**Macaca fascicularis EGM_19615 – Acidic leucine-rich nuclear phosphoprotein 32 family member**

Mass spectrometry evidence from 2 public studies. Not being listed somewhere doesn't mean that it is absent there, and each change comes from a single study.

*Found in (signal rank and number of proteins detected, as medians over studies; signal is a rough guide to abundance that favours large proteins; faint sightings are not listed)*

cerebral cortex; rank 1200 of 5300 (1 study)
liver; rank 1500 of 4300 (1 study)
spinal cord; rank 2400 of 5200 (1 study)